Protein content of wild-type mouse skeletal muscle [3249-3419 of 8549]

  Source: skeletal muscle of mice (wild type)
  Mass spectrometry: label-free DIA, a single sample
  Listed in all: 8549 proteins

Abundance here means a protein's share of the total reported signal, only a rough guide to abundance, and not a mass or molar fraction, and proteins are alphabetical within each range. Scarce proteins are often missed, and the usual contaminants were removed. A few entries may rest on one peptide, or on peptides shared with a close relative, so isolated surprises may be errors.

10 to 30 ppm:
Aaas (Aladin); Abhd10 (Palmitoyl-protein thioesterase ABHD10, mitochondrial); Abhd12 (Lysophosphatidylserine lipase ABHD12); Aifm2 (Ferroptosis suppressor protein 1); Ak4 (Adenylate kinase 4, mitochondrial); Aldh9a1 (4-trimethylaminobutyraldehyde dehydrogenase); Alg12 (Dol-P-Man:Man(7)GlcNAc(2)-PP-Dol alpha-1,6-mannosyltransferase); Alg3 (Dol-P-Man:Man(5)GlcNAc(2)-PP-Dol alpha-1,3-mannosyltransferase); Ankfy1 (Rabankyrin-5); Ap4s1 (AP-4 complex subunit sigma-1); Apom (Apolipoprotein M); Arih2 (E3 ubiquitin-protein ligase ARIH2); Arpc1a (Actin-related protein 2/3 complex subunit 1A); Ate1 (Arginyl-tRNA--protein transferase 1).
Atp2b4 (Plasma membrane calcium-transporting ATPase 4); Bag5 (BAG family molecular chaperone regulator 5); Basp1 (Brain acid soluble protein 1); Bcas2 (Pre-mRNA-splicing factor SPF27); Becn1 (Beclin-1); Brk1 (Protein BRICK1); Camp (Cathelicidin antimicrobial peptide); Ccdc124 (Coiled-coil domain-containing protein 124); Cdc5l (Cell division cycle 5-like protein); Chmp1b2 (Charged multivesicular body protein 1B2); Chmp5 (Charged multivesicular body protein 5); Clec2d (C-type lectin domain family 2 member D); Clip2 (CAP-Gly domain-containing linker protein 2); Coasy (Bifunctional coenzyme A synthase).
Coro1c (Coronin-1C); Cox15 (Heme A synthase COX15); Cpne8 (Copine-8); Creb1 (Cyclic AMP-responsive element-binding protein 1); Creg1 (Protein CREG1); Ctcf (Transcriptional repressor CTCF); Dcaf7 (DDB1- and CUL4-associated factor 7); Dctn6 (Dynactin subunit 6); Degs1 (Sphingolipid delta(4)-desaturase DES1); Dennd10 (DENN domain-containing protein 10); Dus3l (tRNA-dihydrouridine(47) synthase [NAD(P)(+)]-like); Dut (Deoxyuridine 5'-triphosphate nucleotidohydrolase); Ebp (3-beta-hydroxysteroid-Delta(8),Delta(7)-isomerase); Eepd1 (Endonuclease/exonuclease/phosphatase family domain-containing protein 1).
Eif2d (Eukaryotic translation initiation factor 2D); Emd (Emerin); Eng (Endoglin); ENV1 (MLV-related proviral Env polyprotein); Epm2aip1 (EPM2A-interacting protein 1); Erc1 (ELKS/Rab6-interacting/CAST family member 1); Eri3 (ERI1 exoribonuclease 3); Fah (Fumarylacetoacetase); Fam120c (Constitutive coactivator of PPAR-gamma-like protein 2); Fbxo22 (F-box only protein 22); Filip1 (Filamin-A-interacting protein 1); Fkbp5 (Peptidyl-prolyl cis-trans isomerase FKBP5); FLJ45252 (Uncharacterized protein FLJ45252 homolog); Fyco1 (FYVE and coiled-coil domain-containing protein 1).
Ganc (Neutral alpha-glucosidase C); Gatm (Glycine amidinotransferase, mitochondrial); Gga1 (ADP-ribosylation factor-binding protein GGA1); Glipr2 (Golgi-associated plant pathogenesis-related protein 1); Glmn (Glomulin); Gng11 (Guanine nucleotide-binding protein G(I)/G(S)/G(O) subunit gamma-11); Gns (N-acetylglucosamine-6-sulfatase); Gpam (Glycerol-3-phosphate acyltransferase 1, mitochondrial); Gtpbp1 (GTP-binding protein 1); Gucy1a1 (Guanylate cyclase soluble subunit alpha-1); Hdhd3 (Haloacid dehalogenase-like hydrolase domain-containing protein 3); Hgfac (Hepatocyte growth factor activator serine protease); Hsbp1 (Heat shock factor-binding protein 1); Isca1 (Iron-sulfur cluster assembly 1 homolog, mitochondrial).
Itga6 (Integrin alpha-6); Jup (Junction plakoglobin); Kyat3 (Kynurenine--oxoglutarate transaminase 3); Lamtor5 (Ragulator complex protein LAMTOR5); Lasp1 (LIM and SH3 domain protein 1); Lgals3bp (Galectin-3-binding protein); Lgals9 (Galectin-9); Lipt1 (Lipoyl amidotransferase LIPT1, mitochondrial); Lrrc2 (Leucine-rich repeat-containing protein 2); Mag (Myelin-associated glycoprotein); Mms19 (MMS19 nucleotide excision repair protein homolog); Mrpl35 (Large ribosomal subunit protein bL35m); Mrpl48 (Large ribosomal subunit protein mL48); Mrps12 (Small ribosomal subunit protein uS12m).
Mstn (Growth/differentiation factor 8); Mtpap (Poly(A) RNA polymerase, mitochondrial); Myef2 (Myelin expression factor 2); Nat2 (Arylamine N-acetyltransferase 2); Ncbp2 (Nuclear cap-binding protein subunit 2); Ncln (BOS complex subunit NCLN); Nit1 (Deaminated glutathione amidase); Nob1 (RNA-binding protein NOB1); Nup54 (Nuclear pore complex protein Nup54); Oard1 (ADP-ribose glycohydrolase OARD1); Optn (Optineurin); Osbpl11 (Oxysterol-binding protein-related protein 11); Pacs1 (Phosphofurin acidic cluster sorting protein 1); Pak1 (Serine/threonine-protein kinase PAK 1).
Pakap (PALM2-AKAP2 fusion protein); Paox (Peroxisomal N(1)-acetyl-spermine/spermidine oxidase); Papss1 (Bifunctional 3'-phosphoadenosine 5'-phosphosulfate synthase 1); Pars2 (Probable proline--tRNA ligase, mitochondrial); Pax5 (Paired box protein Pax-5); Pdcd4 (Programmed cell death protein 4); Pde12 (2',5'-phosphodiesterase 12); Pde6d (Retinal rod rhodopsin-sensitive cGMP 3',5'-cyclic phosphodiesterase subunit delta); Pdlim5 (PDZ and LIM domain protein 5); Pdxdc1 (Pyridoxal-dependent decarboxylase domain-containing protein 1); Pdxk (Pyridoxal kinase); Pgm3 (Phosphoacetylglucosamine mutase); Phka2 (Phosphorylase b kinase regulatory subunit alpha, liver isoform); Phlda3 (Pleckstrin homology-like domain family A member 3).
Pip4p2 (Type 2 phosphatidylinositol 4,5-bisphosphate 4-phosphatase); Pnpo (Pyridoxine-5'-phosphate oxidase); Ppie (Peptidyl-prolyl cis-trans isomerase E); Ppm1g (Protein phosphatase 1G); Ppp4c (Serine/threonine-protein phosphatase 4 catalytic subunit); Ppp6r2 (Serine/threonine-protein phosphatase 6 regulatory subunit 2); Prkaa1 (5'-AMP-activated protein kinase catalytic subunit alpha-1); Prmt3 (Protein arginine N-methyltransferase 3); Prph (Peripherin); Prpsap1 (Phosphoribosyl pyrophosphate synthase-associated protein 1); Psmb9 (Proteasome subunit beta type-9); Ptgis (Prostacyclin synthase); Rab3gap2 (Rab3 GTPase-activating protein non-catalytic subunit); Rabggtb (Geranylgeranyl transferase type-2 subunit beta).
Rbp7 (Retinoid-binding protein 7); Rbpms2 (RNA-binding protein with multiple splicing 2); Rbsn (Rabenosyn-5); Rilp (Rab-interacting lysosomal protein); Rpe (Ribulose-phosphate 3-epimerase); Rpl36a (Large ribosomal subunit protein eL42); Safb (Scaffold attachment factor B1); Scly (Selenocysteine lyase); Seh1l (Nucleoporin SEH1); Selenok (Selenoprotein K); Septin6 (Septin-6); Setdb1 (Histone-lysine N-methyltransferase SETDB1); Sfr1 (Swi5-dependent recombination DNA repair protein 1 homolog); Sgpl1 (Sphingosine-1-phosphate lyase 1).
Sh3kbp1 (SH3 domain-containing kinase-binding protein 1); Slc25a10 (Mitochondrial dicarboxylate carrier); Slc31a1 (High affinity copper uptake protein 1); Smap (Small acidic protein); Sorcs2 (VPS10 domain-containing receptor SorCS2); Strn (Striatin); Swi5 (DNA repair protein SWI5 homolog); Sytl2 (Synaptotagmin-like protein 2); Sytl4 (Synaptotagmin-like protein 4); Taf9 (Transcription initiation factor TFIID subunit 9); Tango2 (Transport and Golgi organization 2 homolog); Tapbp (Tapasin); Tfe3 (Transcription factor E3); Tfeb (Transcription factor EB).
Thoc2 (THO complex subunit 2); Tkfc (Triokinase/FMN cyclase); Tlcd2 (TLC domain-containing protein 2); Tmed3 (Transmembrane emp24 domain-containing protein 3); Tmem143 (Transmembrane protein 143); Tmem30a (Cell cycle control protein 50A); Trappc2l (Trafficking protein particle complex subunit 2-like protein); Txndc9 (Thioredoxin domain-containing protein 9); Ufd1 (Ubiquitin recognition factor in ER-associated degradation protein 1); Uqcc3 (Ubiquinol-cytochrome-c reductase complex assembly factor 3); Vrk1 (Serine/threonine-protein kinase VRK1); Washc4 (WASH complex subunit 4); Xpnpep3 (Xaa-Pro aminopeptidase 3); Xrn2 (5'-3' exoribonuclease 2).
Yif1b (Protein YIF1B); Yipf4 (Protein YIPF4); Ythdf2 (YTH domain-containing family protein 2).